SULT1A1, Sulfotransferase 1A1 in Homo sapiens (entries 1 to 197 of 395)

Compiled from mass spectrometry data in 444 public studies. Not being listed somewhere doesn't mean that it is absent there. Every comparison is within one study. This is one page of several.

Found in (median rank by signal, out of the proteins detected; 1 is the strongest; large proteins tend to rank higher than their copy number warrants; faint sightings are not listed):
C3A cells | #57 of 3400 (1 study)
primary hepatocytes | #150 of 4900 (3 studies, 72 to 210)
VL-17A cells | #180 of 6100 (1 study)
hepatocytes | #160 of 3500 (7 studies, 79 to 410)
liver | #190 of 4700 (21 studies, middle half 140 to 260)
jejunal enterocytes | #220 of 6200 (1 study)
colon goblet cells | #240 of 6800 (1 study)
hepatocyte spheroids | #200 of 3200 (3 studies, 140 to 230)
bile | #170 of 2000 (2 studies, 130 to 200)
intermediate monocytes | #280 of 4100 (1 study)
AsPC-1 cells | #290 of 4000 (1 study)
jejunal mucosa | #370 of 6400 (1 study)
thrombus | #280 of 2300 (1 study)
adrenal gland | #480 of 6300 (3 studies, 390 to 2900)
QBI-293 cells | #510 of 7000 (1 study)
rectal cancer | #390 of 4000 (1 study)
liver spheroids | #390 of 3700 (2 studies, 320 to 460)
intestine | #300 of 2200 (1 study)
HEK293 Flp-In cells | #670 of 8400 (1 study)
HepG2 cells | #640 of 7000 (16 studies, middle half 370 to 840)
KURAMOCHI cells | #550 of 5100 (1 study)
colon organoids | #680 of 7500 (1 study)
HepaRG cells | #380 of 2200 (1 study)
platelets | #480 of 3500 (3 studies, 230 to 500)
Flp-In 293 cells | #730 of 7700 (1 study)
transplanted colon organoids | #570 of 4700 (1 study)
blood neutrophils | #530 of 3900 (8 studies, middle half 470 to 870)
BT-20 cells | #680 of 6000 (2 studies, 190 to 1200)
subcutaneous adipose tissue | #580 of 3900 (3 studies, 550 to 660)
ileum | #580 of 3500 (1 study)
meningioma | #280 of 760 (2 studies, 230 to 320)
meninges | #600 of 3100 (1 study)
metastatic pancreatic ductal adenocarcinoma tumor | #950 of 7000 (1 study)
bronchoalveolar lavage fluid | #650 of 3200 (2 studies, 260 to 1100)
CaOV3 cells | #830 of 5000 (1 study)
monocyte-derived macrophages | #850 of 5000 (6 studies, 360 to 1300)
intrahepatic cholangiocarcinoma cell lines | #630 of 2700 (1 study)
HepAD38 cells | #820 of 4400 (1 study)
H460 cells | #1000 of 6500 (1 study)
HCC1937 cells | #800 of 4100 (1 study)
NUGC cells | #600 of 2200 (1 study)
pancreas | #1000 of 6200 (3 studies, 630 to 1900)
T-REx-293 cells | #1200 of 8900 (1 study)
Huh1 cells | #1000 of 5900 (2 studies, 800 to 1200)
kidney cortex | #1000 of 6200 (1 study)
tumor-associated macrophages | #890 of 4700 (2 studies, 580 to 1200)
aortic endothelial cells | #1200 of 8600 (1 study)
nasal mucosa | #850 of 4000 (1 study)
MDA-MB-415 cells | #890 of 4000 (1 study)
SK-BR-3 cells | #1100 of 5700 (2 studies, 610 to 1500)
visceral adipose tissue | #680 of 2300 (1 study)
UMRC-2 cells | #710 of 2400 (1 study)
OCI cells | #780 of 2900 (1 study)
melanoma | #1300 of 7300 (3 studies, 250 to 3100)
leukemic stem/progenitor cells | #1300 of 7800 (1 study)
aortic valve | #920 of 3800 (1 study)
duodenum | #590 of 1500 (1 study)
head and neck squamous cell carcinoma tumor | #1500 of 9200 (1 study)
gingival crevicular fluid (Homo sapiens with microbial community) | #780 of 2500 (1 study)
pleura | #1200 of 5500 (1 study)
colon cancer cells | #1300 of 6100 (1 study)
cardiac endothelial cells | #1500 of 8400 (1 study)
exocrine pancreas | #1300 of 6700 (1 study)
kidney tubulointerstitium | #1300 of 6800 (1 study)
H441 cells | #1400 of 7700 (2 studies, 1100 to 1800)
circulating osteoprogenitor cells | #870 of 2900 (1 study)
urinary bladder | #1100 of 4600 (1 study)
leukocytes | #490 of 880 (1 study)
breast | #1300 of 5900 (3 studies, 1100 to 2200)
endothelial colony forming cells | #1500 of 8300 (1 study)
HEK293 cells | #1400 of 7100 (18 studies, middle half 1100 to 2400)
olfactory mucosa | #1000 of 3300 (1 study)
glomerulus | #760 of 1900 (3 studies, 470 to 1300)
colon | #1200 of 4400 (5 studies, 620 to 3800)
alveoli | #670 of 1400 (1 study)
kidney | #1100 of 3900 (5 studies, 800 to 2100)
colon mucosa | #1200 of 4200 (3 studies, 1000 to 2000)
MCF7-TR cells | #1100 of 3100 (1 study)
cultured adipocytes | #1500 of 6000 (1 study)
liver endothelial cells | #1800 of 8400 (1 study)
blood platelets | #990 of 2600 (2 studies, 910 to 1100)
lung tumor | #1600 of 6600 (3 studies, 1300 to 2500)
choroid plexus organoids | #1600 of 6300 (1 study)
monocytes | #1100 of 2800 (3 studies, 520 to 1500)
SW480 cells | #1700 of 6900 (3 studies, 1200 to 3100)
tear fluid | #1100 of 3100 (4 studies, 740 to 1300)
monocyte-derived mature dendritic cells (Homo sapiens with Human alphaherpesvirus 1) | #1300 of 3900 (1 study)
monocyte-derived mature dendritic cells | #1300 of 3900 (1 study)
THP-1 macrophages | #1400 of 4900 (7 studies, 860 to 3700)
epithelium overlying fibroblastic foci | #1000 of 2500 (1 study)
monocytes (Homo sapiens with Zika virus) | #1100 of 2800 (1 study)
HEK293T cells | #1800 of 7300 (11 studies, middle half 1200 to 3600)
hCMEC/D3 cells | #1600 of 5500 (2 studies, 1400 to 1700)
nasal secretions | #790 of 1400 (1 study)
IGROV1 cells | #1500 of 5200 (1 study)
fibroblastic foci | #1100 of 2700 (1 study)
induced hepatocytes | #1700 of 5900 (1 study)
occipital artery | #1400 of 4200 (1 study)
ocular surface | #880 of 1600 (1 study)
colorectal tumor | #1700 of 6100 (3 studies, 880 to 2700)
Burkitt lymphoma tumor | #1500 of 4900 (1 study)
stem cell-derived islets | #1500 of 4700 (1 study)
THP-1 cells | #1700 of 6000 (7 studies, 790 to 3800)
drain fluid | #860 of 1500 (1 study)
trophectoderm-like cells | #2100 of 8600 (1 study)
right atrium | #1600 of 5200 (1 study)
blood | #1300 of 3400 (1 study)
sonicate fluid | #1200 of 2700 (1 study)
iPSC-derived macrophages | #1500 of 4500 (4 studies, 930 to 2300)
LNCaP cells | #1800 of 6300 (5 studies, 1200 to 2600)
lung | #1300 of 3200 (8 studies, middle half 620 to 1800)
honeycomb cyst airway | #1400 of 3500 (1 study)
brainstem | #1500 of 4000 (1 study)
trigeminal ganglion | #1100 of 2300 (1 study)
mature monocyte-derived dendritic cells | #1500 of 3800 (1 study)
skull | #1600 of 4200 (2 studies, 590 to 2500)
mobilized peripheral blood CD34+ cells | #2200 of 8300 (1 study)
lung endothelial cells | #2200 of 8500 (1 study)
RPMI 8226 cells | #980 of 1600 (1 study)
monocyte-derived mature dendritic cells (Homo sapiens with Human alphaherpesvirus 2) | #1500 of 3900 (1 study)
left ventricle | #2000 of 6200 (3 studies, 1600 to 2600)
pancreatic islets | #2100 of 6900 (1 study)
placenta | #1300 of 2500 (1 study)
intestinal epithelial cell monolayers | #1900 of 5500 (1 study)
cholangiocytes | #2200 of 7500 (1 study)
iPSC-derived podocytes | #1500 of 3400 (1 study)
T47D cells | #1900 of 5600 (5 studies, 960 to 3300)
U1 cells (Homo sapiens with Human immunodeficiency virus 1) | #2100 of 6400 (1 study)
enteroids | #2100 of 6300 (1 study)
Flp-In T-REx 293 cells | #2400 of 8300 (1 study)
myocardium | #1400 of 2800 (1 study)
colorectal adenoma | #1900 of 5200 (2 studies, 970 to 2800)
brainstem organoids | #1400 of 3000 (1 study)
carotid artery | #1200 of 2200 (1 study)
thyroid | #1200 of 2100 (2 studies)
brain endothelial cells | #2500 of 8500 (1 study)
kidney endothelial cells | #2500 of 8500 (1 study)
OVSAHO cells | #1900 of 5000 (1 study)
mature monocyte-derived dendritic cells (Homo sapiens with human herpesvirus 2) | #1700 of 3800 (1 study)
oral squamous cell carcinoma | #1800 of 4600 (1 study)
ovarian tumor | #2600 of 8900 (1 study)
stem cell-derived cardiomyocyte aggregates | #1700 of 4000 (1 study)
mitral valve | #1500 of 3000 (1 study)
jejunal enteroids | #2200 of 6700 (1 study)
iris | #1500 of 2800 (1 study)
cardiac microtissues | #1500 of 2800 (1 study)
thoracic aorta | #2300 of 6800 (1 study)
U937 cells | #2100 of 5400 (4 studies, 680 to 2700)
renal proximal tubular epithelial cells | #2500 of 7500 (1 study)
temporal artery | #1900 of 4200 (1 study)
THP-1 cells (Homo sapiens with Mycobacterium marinum) | #1600 of 3100 (1 study)
substantia nigra | #2100 of 5200 (1 study)
renal proximal tubular epithelial cells (Homo sapiens with BK polyomavirus) | #2500 of 7500 (1 study)
small airway | #1500 of 2600 (1 study)
carotid atherosclerotic plaque | #2000 of 4400 (1 study)
olfactory bulb | #1700 of 3300 (1 study)
blood outgrowth endothelial cells | #2700 of 8300 (1 study)
vertebra | #2300 of 5700 (1 study)
A549 cells | #2700 of 7900 (9 studies, middle half 1700 to 3100)
Huh7 cells (Homo sapiens with Severe acute respiratory syndrome coronavirus 2) | #2600 of 7600 (1 study)
esophagus | #2300 of 5900 (2 studies, 1900 to 2700)
3D bone model | #1800 of 3300 (1 study)
interventricular septum | #2300 of 5400 (1 study)
HT-29 cells | #2900 of 9100 (3 studies, 1100 to 3100)
cardiac organoids | #1900 of 3700 (1 study)
TT cells | #2800 of 8100 (1 study)
Huh7 cells | #2700 of 7400 (7 studies, 1100 to 6900)
Ewing sarcoma xenograft tumors (Homo sapiens with Mus musculus) | #2300 of 5600 (1 study)
lymphoma cell lines | #3000 of 9100 (1 study)
LX-2 cells | #2700 of 7300 (2 studies, 2100 to 3300)
neutrophils | #1700 of 2900 (1 study)
peripheral blood mononuclear cells | #2100 of 4300 (2 studies, 1100 to 3100)
CHLA-266 cells | #1700 of 2700 (1 study)
MV4-11 cells | #2800 of 7400 (3 studies, 2600 to 3300)
breast tumor | #2300 of 4900 (3 studies, 2100 to 3300)
HCT116 cells | #2700 of 6700 (14 studies, middle half 2400 to 3600)
prefrontal cortex | #3100 of 8500 (1 study)
Hep3B2.1-7 cells | #2700 of 6600 (1 study)
pancreatic neuroendocrine neoplasm | #2800 of 7000 (1 study)
brain | #2700 of 6300 (1 study)
ovarian carcinoma | #2300 of 4400 (1 study)
D283 Med cells | #3300 of 9600 (1 study)
kidney tubules | #2400 of 5000 (1 study)
heart | #2200 of 4200 (1 study)
cerebral organoids | #2900 of 6800 (3 studies, 2300 to 4200)
HUVEC | #3300 of 8900 (2 studies, 3000 to 3600)
293T cells (Homo sapiens with Severe acute respiratory syndrome coronavirus 2) | #3100 of 7600 (1 study)
293T cells | #3100 of 7600 (1 study)
hippocampus | #2400 of 4800 (1 study)
pelvis | #2700 of 5400 (1 study)
A431 cells | #3200 of 8000 (2 studies, 2300 to 4100)
NCI-H292 cells | #2800 of 6000 (1 study)
skull bone marrow | #2400 of 4300 (1 study)
MCF-7 cells | #2900 of 6500 (14 studies, middle half 1900 to 3600)
iPSC-derived midbrain dopaminergic neurons | #3000 of 6800 (2 studies, 2200 to 3800)
bone marrow plasma cells | #2300 of 3900 (1 study)
pancreatic stroma | #2700 of 5300 (1 study)